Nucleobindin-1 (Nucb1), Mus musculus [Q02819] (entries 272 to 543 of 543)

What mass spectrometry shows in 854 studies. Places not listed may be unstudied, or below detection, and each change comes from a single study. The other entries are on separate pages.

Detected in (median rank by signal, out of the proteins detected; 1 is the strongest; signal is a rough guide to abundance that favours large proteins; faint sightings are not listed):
  circle of Willis | rank 1300 of 4000 (1 study)
  C2C12 cells | rank 1700 of 7200 (1 study)
  blastocyst | rank 1300 of 4200 (5 studies, 450 to 1600)
  LM3 cells | rank 1600 of 5800 (1 study)
  MEF cells | rank 1500 of 5100 (1 study)
  soleus muscle | rank 1400 of 4500 (6 studies, 600 to 1800)
  retina | rank 1200 of 3100 (11 studies, middle half 1100 to 1300)
  olfactory bulb | rank 1300 of 3600 (3 studies, 1000 to 2400)
  pluripotent stem cells | rank 1800 of 7000 (1 study)
  muscle | rank 1300 of 3500 (2 studies, 1100 to 1400)
  2-cell embryo | rank 920 of 1800 (2 studies, 780 to 1100)
  lens | rank 1200 of 3100 (2 studies, 890 to 1500)
  heart | rank 1300 of 3700 (32 studies, middle half 950 to 1600)
  visceral adipose tissue | rank 1700 of 6300 (2 studies, 1600 to 1900)
  B16 cells | rank 1600 of 5600 (1 study)
  cerebral cortex | rank 1600 of 5000 (13 studies, middle half 1200 to 1800)
  RIL-175 cells | rank 960 of 1900 (1 study)
  muscle stem cells | rank 1700 of 5900 (2 studies, 780 to 2600)
  late 2-cell embryo | rank 1600 of 5200 (2 studies, 990 to 2300)
  brain | rank 1600 of 5000 (41 studies, middle half 1200 to 2000)
  mammary xenograft tumor (Homo sapiens with Mus musculus) | rank 2000 of 8100 (1 study)
  thoracic aorta | rank 2000 of 7900 (1 study)
  middle cerebral artery | rank 740 of 1100 (1 study)
  ML-1 cells | rank 1900 of 7000 (1 study)
  gastrocnemius muscle | rank 1400 of 3800 (4 studies, 1100 to 1700)
  bone marrow-derived macrophages (Mus musculus with Mycobacterium avium) | rank 1100 of 2100 (1 study)
  pre-B cells | rank 1300 of 3000 (2 studies, 1100 to 1500)
  hypothalamus | rank 1500 of 3900 (9 studies, middle half 1000 to 1800)
  cortex | rank 1500 of 4200 (3 studies, 1100 to 1800)
  hippocampus | rank 1600 of 4500 (35 studies, middle half 1300 to 1800)
  Hepa 1-6 cells | rank 1900 of 6100 (2 studies, 1800 to 2100)
  RAW264.7 cells (Mus musculus with Streptococcus suis) | rank 1300 of 2800 (1 study)
  cortical projection neurons | rank 920 of 1400 (1 study)
  T-cell blasts | rank 1600 of 4100 (1 study)
  nucleus accumbens | rank 1800 of 5400 (1 study)
  CLU177 cells | rank 1600 of 4100 (1 study)
  reticulocytes | rank 1100 of 1900 (1 study)
  cerebellum | rank 1700 of 4500 (10 studies, middle half 960 to 1800)
  8-cell embryo | rank 1200 of 2400 (3 studies, 770 to 1300)
  leukemia stem cells | rank 1900 of 6100 (2 studies, 480 to 3400)
  J774A.1 cells | rank 1900 of 5900 (1 study)
  cortical astrocytes | rank 2100 of 6500 (1 study)
  splenic CD4+ T cells | rank 1100 of 1700 (1 study)
  skeletal muscle | rank 1500 of 3500 (12 studies, middle half 790 to 1800)
  Pfa1 cells | rank 1700 of 4100 (1 study)
  LLC cells | rank 2000 of 5500 (1 study)
  triceps brachii muscle | rank 1200 of 2000 (1 study)
  embryonic stem cells | rank 1900 of 4900 (26 studies, middle half 1400 to 2200)
  cecal contents (microbial community with Mus musculus) | rank 1200 of 1800 (1 study)
  MH22a cells | rank 2200 of 6300 (1 study)
  alveolar macrophages | rank 1800 of 4000 (1 study)
  IMG microglial cells | rank 2500 of 7700 (2 studies, 2400 to 2700)
  lymph node T cells | rank 2500 of 7000 (1 study)
  striatum | rank 2300 of 5700 (7 studies, 1000 to 3300)
  corpus callosum | rank 2200 of 5100 (2 studies, 2000 to 2400)
  tibialis anterior muscle | rank 1400 of 2000 (1 study)
  marginal zone B cells | rank 2200 of 4900 (1 study)
  splenic marginal zone B cells | rank 2200 of 4900 (1 study)
  heart infarct border zone | rank 1800 of 2900 (1 study)
  midbrain | rank 2500 of 5100 (1 study)
  cancer-associated fibroblasts | rank 2700 of 5500 (1 study)
  N9 microglia | rank 2900 of 6300 (1 study)
  blood myeloid cells | rank 2900 of 6000 (1 study)
  NSC-34 cells | rank 3000 of 6300 (1 study)
  primary neurons | rank 4000 of 9200 (1 study)
  CGR8 cells | rank 4200 of 6000 (1 study)

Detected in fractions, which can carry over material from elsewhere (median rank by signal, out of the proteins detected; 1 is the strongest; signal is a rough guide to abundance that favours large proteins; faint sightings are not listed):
  prostate organoids, culture medium | rank 6 of 310 (1 study)
  MC38 cells, culture medium | rank 19 of 1800 (1 study)
  brain endothelial cells, culture medium | rank 23 of 2000 (1 study)
  reprogrammed hepatocytes, culture medium | rank 23 of 1700 (1 study)
  pancreatic cancer cells, culture medium | rank 42 of 2800 (1 study)
  Melan-a cells, culture medium | rank 25 of 850 (1 study)
  dental epithelium, nucleus | rank 48 of 2000 (1 study)
  Tm1 cells, culture medium | rank 34 of 940 (1 study)
  embryonic fibroblasts, culture medium | rank 54 of 2300 (2 studies, 47 to 60)
  cancer-associated fibroblasts, culture medium | rank 67 of 3400 (1 study)
  keratinocytes, culture medium | rank 22 of 330 (1 study)
  lung, extracellular vesicles | rank 69 of 2600 (1 study)
  COPI vesicles | rank 32 of 560 (1 study)
  cardiac fibroblasts, culture medium | rank 8 of 34 (1 study)
  adipocytes, extracellular vesicles | rank 59 of 1800 (1 study)
  astrocytes, culture medium | rank 92 of 3400 (1 study)
  RAW264.7 cells, culture medium | rank 43 of 680 (1 study)
  pancreatic cancer cell lines, culture medium | rank 45 of 650 (1 study)
  placenta, extracellular vesicles | rank 74 of 1200 (1 study)
  Renca cells, extracellular vesicles | rank 67 of 840 (1 study)
  bone marrow, membranes | rank 220 of 8500 (1 study)
  C2C12 myotubes, culture medium | rank 84 of 1200 (1 study)
  dermal fibroblasts, culture medium | rank 56 of 510 (3 studies, 5 to 200)
  prostate dorsolateral lobe, extracellular matrix | rank 88 of 1200 (1 study)
  SCLC cells, extracellular vesicles | rank 130 of 2300 (1 study)
  primary hepatocytes, culture medium | rank 170 of 2900 (1 study)
  cerebrospinal fluid, depleted of abundant proteins | rank 50 of 220 (1 study)
  3T3-J2 fibroblasts, culture medium | rank 120 of 1100 (1 study)
  primary myoblasts, cytoplasm | rank 260 of 3800 (1 study)
  fibroblasts, culture medium | rank 200 of 1900 (2 studies, 110 to 280)
  M1 myeloid leukemia cells, cell surface | rank 130 of 800 (1 study)
  small intestinal epithelial cells, membranes | rank 380 of 6400 (1 study)
  pancreas, soluble fraction | rank 300 of 4000 (1 study)
  pancreatic stellate cells, culture medium | rank 77 of 260 (1 study)
  blood serum, LDL | rank 120 of 400 (1 study)
  pluripotent stem cells, chromatin | rank 450 of 5600 (1 study)
  RAW264.7 cells, extracellular vesicles | rank 190 of 930 (1 study)
  primary hepatocytes, insoluble fraction | rank 320 of 2200 (1 study)
  B16-F10 cells, extracellular vesicles | rank 260 of 1300 (1 study)
  MIN6 cells, culture medium | rank 230 of 1100 (1 study)
  bone marrow-derived macrophages, extracellular vesicles | rank 210 of 830 (1 study)
  kidney, integral membranes | rank 300 of 1700 (1 study)
  cytotoxic T cells, culture medium | rank 240 of 1000 (1 study)
  kidney, nuclear extract | rank 640 of 7200 (1 study)
  brain, extracellular vesicles | rank 350 of 2100 (3 studies, 120 to 490)
  embryonic fibroblasts, membranes | rank 460 of 3700 (1 study)
  MH-S cells, extracellular vesicles | rank 500 of 4300 (1 study)
  bone marrow c-Kit+ cells, culture medium | rank 250 of 1000 (1 study)
  liver, mitochondria | rank 370 of 2100 (2 studies, 280 to 460)
  iKras PDAC cells, OOPS organic phase | rank 420 of 2600 (1 study)
  kidney tubular epithelial cells, mitochondria | rank 320 of 1400 (1 study)
  iKras PDAC cells, RNA-bound proteins (OOPS interface) | rank 480 of 2600 (1 study)
  splenic dendritic cells, plasma membrane | rank 350 of 1400 (1 study)
  liver, cytoplasm | rank 820 of 6600 (1 study)
  bone marrow-derived macrophages, phagosomes | rank 470 of 2100 (1 study)
  hippocampus, synaptosomes | rank 540 of 2700 (2 studies, 220 to 850)
  lung, integral membranes | rank 480 of 2200 (1 study)
  gonadal white adipocytes, culture medium | rank 870 of 6900 (1 study)
  cortical cultures, culture medium | rank 530 of 2500 (1 study)
  lung, nuclear extract | rank 970 of 7400 (1 study)
  cortical cultures, culture medium (Mus musculus with Human alphaherpesvirus 1) | rank 580 of 2600 (1 study)
  hepatic stellate cells, membranes | rank 730 of 3900 (1 study)
  heart, membranes | rank 850 of 4900 (1 study)
  brain, membranes | rank 800 of 4300 (2 studies, 720 to 890)
  kidney, extracted fraction | rank 600 of 2300 (1 study)
  brain, nucleus | rank 730 of 3100 (1 study)
  cortical neuron soma, soma | rank 1000 of 5800 (1 study)
  brown adipocytes, mitochondria | rank 770 of 3200 (1 study)
  C2C12 cells, cytoplasm | rank 1200 of 6900 (1 study)
  RAW264.7 cells, phagosomes | rank 730 of 2800 (1 study)
  brown adipose tissue, mitochondria | rank 920 of 4300 (1 study)
  liver, nuclear extract | rank 1100 of 6500 (1 study)
  brain, synaptic vesicles | rank 860 of 3100 (1 study)
  liver, membranes | rank 970 of 3500 (1 study)
  small intestinal epithelial cells, cytosol | rank 1200 of 4900 (1 study)
  retina, membranes | rank 1100 of 4200 (1 study)
  brain microvessels, microvascular fragments | rank 1900 of 9100 (1 study)
  cerebral cortex, synaptoneurosomes | rank 1900 of 8600 (1 study)
  bone marrow, cytoplasm | rank 1800 of 7300 (1 study)

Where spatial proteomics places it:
  endoplasmic reticulum and golgi apparatus | E14TG2a cells
  endoplasmic reticulum-golgi intermediate compartment and cis-golgi | cortical neurons

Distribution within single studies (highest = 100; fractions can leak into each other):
  podocytes 100, mesangial cells 49, glomerular endothelial cells 33
  intestinal villus 100, intestinal crypt (Paneth cell-enriched) 74, intestinal smooth muscle 35
  lung 100, kidney 76, thymus 45, spleen 26
  microglia 100, cultured microglia 93, BV-2 cells 48
  kidney 100, liver 87, brain 50
  large intestine 100, liver 92, kidney 91, small intestine 68, down to spleen 15
  dorsal root ganglion 100, paw skin 55, dorsal spinal cord 40, sciatic nerve 30
  fractions of 4T1 cells: motile vesicles 100, 2800 g pellet 68, large extracellular vesicles 17, blebbisomes 16, down to small extracellular vesicles 9

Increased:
  conditioned medium of lethally irradiated mouse 3T3-J2 fibroblast feeder cells; low-quality vs standard-quality feeder layer, medium at 6 h: 2.7-fold (n=3)
  conditioned medium of lethally irradiated mouse 3T3-J2 fibroblast feeder cells; low-quality vs standard-quality feeder layer, medium at 16 h: 5.5-fold (n=3)
  aorta of Ldlr-deficient mice; high-fat diet vs regular chow diet, 6 months: 1.7-fold (n=4)
  primary B cells from mouse lymph nodes, activated in culture; LPS + IL-4 stimulation vs naive: 2-fold (n=3)
  primary B cells from mouse lymph nodes; activated vs naive: 1.5-fold (n=3)
  splenic CD23+ B cells from mice, purified and stimulated in vitro; TLR9 ligand added vs none, in wild-type B cells stimulated with anti-IgM and anti-CD40: 1.4-fold (n=4)
  splenic CD23+ B cells from mice, purified and stimulated in vitro; TLR9 ligand added vs none, in Rock1 knockout B cells stimulated with anti-IgM and anti-CD40: 1.3-fold (n=4)
  blood plasma of mice; Stab2 knockout vs wild type: 2.5-fold (n=5)
  blood plasma of haptoglobin-knockout mice; 5 days after Trypanosoma brucei brucei infection vs before infection, in haptoglobin-knockout mice: 4.1-fold (n=4)
  serum of mice; H. pylori gavage (4 weeks) vs water gavage: 2.8-fold (n=6)
  conditioned serum-free medium of differentiated C2C12 myotubes; insulin (10 nM, 6 h) vs untreated: 2.3-fold (n=5)
  mouse C3H10T1/2 cells; Acly shRNA knockdown vs control: 1.5-fold (n=3)
  primary CD4+ T cells from mice transduced with an empty vector; CD3/CD28 activation for 48 h vs non-stimulated, empty vector: 1.5-fold (n=4)
  cochleae of male BALB/c mice vs cochleae of adult male BALB/c mice; neonatal vs normal-hearing adult: 3.1-fold (n=3)
  mouse embryonic fibroblasts and early iPSC colonies during reprogramming with Yamanaka factors; CYLD-deficient vs wild-type, day 3 of reprogramming: 2.1-fold (n=3)
  mouse embryonic fibroblasts and early iPSC colonies during reprogramming with Yamanaka factors; CYLD-deficient vs wild-type, day 4 of reprogramming: 1.8-fold (n=3)
  mouse EPP2 pancreatic cancer cells with doxycycline-induced Cas9; Elp3 knockout vs control, both with 50 nM rapamycin: 1.6-fold (n=5)
  mouse EPP2 pancreatic cancer cells with doxycycline-induced Cas9; 50 nM rapamycin (40 h) vs DMSO in Elp3 knockout cells: 1.6-fold (n=5)
  mouse embryonic stem cell-derived gastruloids; 120 h vs 0 h: 1.6-fold (n=3)
  heart tissue of mice; heterozygous Chchd10 mutant knock-in vs wild type: 2.4-fold (n=4)
  hearts of mice; AAV wild-type Rbm20 vs PBS, in wild-type mice: 1.5-fold (n=4)
  hippocampus of adult mice; type 2 diabetes (DMSO vehicle) vs healthy control: 1.8-fold (n=4)
  inguinal white adipose tissue of adult male C57BL/6J mice; high-fat diet-induced obesity vs chow-fed control: 2.3-fold (n=5)
  intestinal epithelial cells isolated from the colon of mice; wild-type Citrobacter rodentium infection vs uninfected: 1.3-fold (n=2)
  mini-gut organoids grown from mouse Lgr5+ intestinal stem cells in Matrigel; differentiated enterocyte-like state (Wnt inhibition with IWP-2) vs crypt-like state (Wnt stimulation with CHIR99021): 1.6-fold (n=3)
  mini-gut organoids grown in Matrigel from mouse Lgr5+ intestinal stem cells; differentiated (Wnt inhibition, IWP-2) vs crypt-like (Wnt stimulation, CHIR99021): 1.6-fold (n=3)
  mitochondria isolated from liver of adult C3H/HeJ mice; DEN-induced tumor vs saline-treated liver: 2-fold (n=8)
  mitochondria isolated from liver of adult C3H/HeJ mice; DEN-induced tumor vs nontumor tissue of DEN-treated mice: 1.8-fold (n=9)
  liver of BALB/c nude mice; SEKI melanoma xenograft cachexia vs tumour-free controls, females: 1.4-fold (n=2)
  liver of BALB/c nude mice; SEKI melanoma xenograft cachexia vs tumour-free controls, males: 1.3-fold (n=2)
  livers of adult female mice after 24 h fasting; hepatocyte Tsc1 knockout with RagA GTP vs wild type: 1.5-fold (n=4)
  cytoplasmic fraction of livers from 3-month-old C57BL/6 mice; hepatocyte-specific Atg7 knockout vs control: 1.5-fold
  cytoplasmic fraction of livers from 3-month-old C57BL/6 mice; hepatocyte Atg7 knockout with p62 S351A vs control: 1.6-fold
  extracellular vesicles from mouse macrophage cultures; Ba-EVs (periodontitis model) vs control EVs: 1.7-fold (n=3)
  cultured primary mouse mast cells; IgE and IL-4 vs untreated: 1.6-fold (n=4)
  matrix vesicles isolated from extracellular matrix of MC3T3-E1 mouse osteoblast cultures; day 21 vs day 7 of osteogenic differentiation: 2.3-fold (n=3)
  mouse embryonic fibroblast (MEF) cells; osmotic stress (sucrose 450 mosm/L, 24 h) vs control medium, both mock transfected: 1.9-fold (n=5)
  mouse MH22a hepatoma cells; tirapazamine-resistant subline (kept in 5 µM tirapazamine) vs parental line: 1.6-fold (n=3)
  CD11b-positive microglia isolated from cerebrum of mice; APP NL-G-F knock-in vs wild type, 12 months old: 1.7-fold (n=3)
  naive CD4+ T cells purified from spleens of mice; 24 h activation with anti-CD3/CD28 vs resting, young mice: 1.6-fold (n=3)
  mouse NIH-3T3 fibroblasts; valinomycin with oleic acid vs valinomycin alone: 2.7-fold (n=3)
  pancreatic islets of female mice; beta-cell Vps41 knockout vs floxed control: 1.7-fold (n=3)
  islets of Langerhans from young adult mice; beta-cell Atg7 knockout vs littermate control: 1.3-fold (n=3)
  sciatic nerve of 4-week-old male mice; spared nerve injury vs sham surgery, 14 days after: 1.5-fold (n=6)
  flow-sorted splenic CD4+ T cells from Plasmodium chabaudi-infected mice at day 6 of infection; activated (CD11a-positive) vs control (CD11a-negative) CD4+ T cells, in wild-type mice: 1.5-fold (n=3)
  flow-sorted splenic CD4+ T cells from Plasmodium chabaudi-infected mice at day 6 of infection; activated (CD11a-positive) vs control (CD11a-negative) CD4+ T cells, in P2rx7 knockout mice: 2.1-fold (n=3)
  superior mesenteric artery of 14-week-old mice; smooth muscle-specific LRP1 knockout vs wild type: 4.8-fold (n=4)
  laser-capture microdissected tail tendon bundles of C57BL/6 mouse embryos; embryonic day 14.5 vs embryonic day 12.5: 2.8-fold (n=3)

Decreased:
  primary B cells from mouse lymph nodes; MYCi361 vs untreated, both activated: 7.1-fold (n=3)
  blastocysts from C57BL/6J female x PWK/PhJ male mice, cultured in vitro from 8-cell embryos vs full-grown oocytes of C57BL/6J female mice; blastocyst vs full-grown oocyte: 3-fold (n=2)
  brain of C57BL/6J mice; 4 weeks vs 1 week of age: 1.6-fold (n=9)
  crude synaptic vesicle fraction from brains of mice; 3 months vs 1 month old, wild type: 1.9-fold (n=3)
  small extracellular vesicles from mouse brain endothelial cells; 1 µM angiotensin II vs control: 1.6-fold (n=3)
  interscapular brown adipose tissue of mice; high-fat diet vs normal chow diet: 1.5-fold (n=4)
  brown adipose tissue of mice; 12 weeks high-fat diet vs chow diet, in wild type: 1.7-fold (n=4)
  C2C12 mouse myotubes; sorafenib vs DMSO: 1.5-fold (n=3)
  anti-CD3-activated CD8 T cells from spleens of OT-I/Cas9 mice, expanded in culture; Tmed10 knockout vs non-targeting control sgRNA: 6.1-fold (n=6)
  mouse embryonic fibroblasts and early iPSC colonies during reprogramming with Yamanaka factors; day 3 vs day 0 of reprogramming, wild-type: 1.7-fold (n=3)
  medium conditioned for 24 h by gonadal white adipose tissue adipocytes from high-fat-diet-fed mice; medium from Atg7 knockout adipocytes vs medium from wild type adipocytes, both on high-fat diet: 1.6-fold (n=4)
  liver of mice; long-acting glucagon analogue vs vehicle, chow diet: 1.6-fold (n=4)
  quiescent primary lung fibroblasts from mice, grown to confluence in culture; 32 °C vs 37 °C, both in 350 mOsm/l medium: 1.6-fold (n=2)
  cell-surface proteins captured from mouse M1 myeloid leukemia cells; MARCH1 overexpression vs control vector: 1.8-fold (n=5)
  mouse macrophages in culture; Neisseria OMVs (50 µg/mL, 24 h) vs PBS: 1.7-fold (n=3)
  mouse MBEC4 brain microvascular endothelial cells; low arginine vs normal arginine medium, both with DMSO: 1.8-fold (n=3)
  mouse MBEC4 brain microvascular endothelial cells; low arginine vs normal arginine medium, both with GCN2iB: 1.5-fold (n=3)
  mouse NIH-3T3 fibroblasts; valinomycin vs vehicle: 5.6-fold (n=3)
  primary hepatocytes isolated from liver of adult male C57BL/6NTac mice and 2D-cultured vs liver of adult male C57BL/6NTac mice; 24 h 2D culture of primary hepatocytes vs whole liver: 3.2-fold (n=8)
  serum-free culture medium (secretome) of mouse RAW264.7 macrophages; repeated LPS stimulation (LPS-tolerant) vs untreated: 2.6-fold (n=4)
  phagosomes isolated from RAW264.7 mouse macrophages; IFN-γ activation vs resting: 1.8-fold (n=3)
  tear fluid of C57BL/6 mice; female vs male, in young mice: 1.8-fold (n=9)
  testes of adult mice; Mov10l1 conditional knockout vs littermate control: 3.8-fold (n=5)

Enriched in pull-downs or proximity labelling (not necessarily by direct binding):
  Strep-Tactin pull-downs from short-term expanded primary CD4+ T cells of mice; CD5-OST pull-down vs wild-type control pull-down, anti-CD3 and anti-CD4 stimulation for 30 s: quantified only in CD5 30 s (n=3)
  EU-RNA click-chemistry pull-downs from mouse embryonic stem cells; EU-labelled vs no-EU control, 0 h of NANOG degradation: 3.6-fold (n=3)
  EU-RNA click-chemistry pull-downs from mouse embryonic stem cells; EU-labelled vs no-EU control, 2 h of NANOG degradation: quantified only in EU 2 h (n=3)
  EU-RNA click-chemistry pull-downs from mouse embryonic stem cells; EU-labelled vs no-EU control, 6 h of NANOG degradation: quantified only in EU 6 h (n=3)
  lysosome immunoprecipitates from liver of adult mice; LysoTag (L+) lysosome IP vs control (L-) IP: 68-fold (n=3)
  streptavidin pull-downs from mouse MuTuDC dendritic cells expressing TurboID-IRAP; biotin added vs no biotin, after yeast cell uptake: 9.9-fold (n=4)
  sciatic nerve axoplasm of mice, pulled down with biotinylated RNA; B2 SINE 5' fragment RNA pull-down vs biotin-only pull-down: 3.3-fold (n=3)
  sciatic nerve axoplasm of mice, pulled down with biotinylated RNA; B2 SINE 3' fragment RNA pull-down vs biotin-only pull-down: 2.6-fold (n=3)

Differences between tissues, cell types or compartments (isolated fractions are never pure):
  extracellular vesicles from mouse 4T1 breast cancer cells; MoVes vs small EVs: 12-fold higher (n=3)
  extracellular vesicles from mouse 4T1 breast cancer cells; MoVes vs large EVs: 5.1-fold higher (n=3)
  Mus musculus brain; MDVs vs parental mitochondria, PINK1 wild-type: 4.6-fold higher (n=3)
  Mus musculus brain; pericentric heterochromatin vs whole nuclei, brain: quantified only in brain nuclei (n=3)
  Mus musculus; brain capillary fraction vs whole brain lysate: 2.9-fold higher (n=4)
  Mus musculus; isolated brain endothelial cells vs full brain tissue: 2.6-fold higher (n=4)
  Mus musculus; secretory progenitors and deep crypt secretory cells vs stem cells: 1.6-fold higher (n=3)
  Mus musculus; tuft cells vs secretory progenitors and deep crypt secretory cells: 2.3-fold lower (n=3)
  Mus musculus; distal vs proximal colon epithelium: 1.7-fold lower (n=4)
  Mus musculus; dorsal spinal cord vs dorsal root ganglia: 2.4-fold lower (n=6)
  FACS-sorted cells from mouse embryonic stem cell-derived gastruloids; BFP-positive vs reporter-negative cells: 1.5-fold lower (n=3)
  laser-capture microdissected regions of mouse small intestine; crypt region (Paneth cell-enriched) vs smooth muscle: 2.1-fold higher (n=3)
  Mus musculus; kidney vs brain: 2-fold higher (n=2)
  Mus musculus nuclear extract; kidney vs liver, ZT4: 1.9-fold higher (n=3)
  Mus musculus nuclear extract; kidney vs liver, ZT7: 2.4-fold higher (n=3)
  Mus musculus liver; pericentric heterochromatin vs whole nuclei, liver: quantified only in liver nuclei (n=3)
  Mus musculus; liver vs brain: 1.7-fold higher (n=2)
  Mus musculus membranes; lung vs liver: 2.6-fold lower (n=3)
  Mus musculus nuclear extract; lung vs liver, ZT7: 2.7-fold higher (n=3)
  Mus musculus; pDC vs cDC1: 2.5-fold lower (n=4)
  Mus musculus; pDC vs cDC2: 1.7-fold lower (n=4)
  Mus musculus; podocytes vs endothelial cells: 2.4-fold higher (n=5)
  Mus musculus; outer nuclear layer vs photoreceptor segments, in control mice: 1.9-fold lower (n=6)
  Mus musculus; epithelial cell-enriched fraction vs whole jejunum tissue: 2.2-fold higher (n=9)
  Mus musculus T-cell blasts; TIS vs parental cell lysate: 5-fold lower (n=3)
  Mus musculus T-cell blasts; exosomes vs parental cell lysate: 3.9-fold higher (n=3)
  Mus musculus T-cell blasts; exosomes vs parental cell lysate: 1.5-fold lower (n=3)

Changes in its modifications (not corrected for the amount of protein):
  S368 phosphorylation (Q02819): quiescent primary lung fibroblasts from mice, grown to confluence in culture; 32 °C vs 37 °C, both in 350 mOsm/l medium: 1.7-fold higher (n=2)
  S456 phosphorylation (Q02819): mouse 3T3-L1 adipocytes differentiated in culture; dexamethasone vs untreated, both insulin-stimulated: 3.5-fold lower (n=4)
  S456 phosphorylation (Q02819): mouse 3T3-L1 adipocytes differentiated in culture; dexamethasone vs untreated, both unstimulated: 2.9-fold lower (n=4)
  S456 phosphorylation (Q02819): quiescent primary lung fibroblasts from mice, grown to confluence in culture; 32 °C vs 37 °C, both in 350 mOsm/l medium: 1.4-fold higher (n=2)
  S456 phosphorylation (Q02819): mouse NMuMG mammary epithelial cells stably expressing the indicated construct; Fgfr2 lacking exon 18 overexpression vs GFP: quantified only in GFP control (n=4)
  S456 phosphorylation (Q02819): mouse NMuMG mammary epithelial cells stably expressing the indicated construct; Fgfr2 lacking exon 18 vs full-length Fgfr2: quantified only in Fgfr2-FL (n=4)
  S85 phosphorylation (Q02819): mouse 3T3-L1 adipocytes differentiated in culture; dexamethasone vs untreated, both insulin-stimulated: 1.7-fold lower (n=4)
  S85 phosphorylation (Q02819): quiescent primary lung fibroblasts from mice, grown to confluence in culture; 32 °C vs 37 °C, both in 350 mOsm/l medium: 2-fold higher (n=2)
  S85 phosphorylation (Q02819): mouse NMuMG mammary epithelial cells stably expressing the indicated construct; Fgfr2 lacking exon 18 vs full-length Fgfr2: 1.9-fold lower (n=4)
  S85 phosphorylation (Q02819): mouse NMuMG mammary epithelial cells stably expressing the indicated construct; Fgfr2 lacking exon 18 fused to Bicc1 vs full-length Fgfr2 fused to Bicc1: 2.5-fold lower (n=3)
  T41 O-GalNAc glycosylation (Q02819): submandibular gland of six-month-old male mice; Galnt3 knockout vs wild type: 4.5-fold higher (n=2)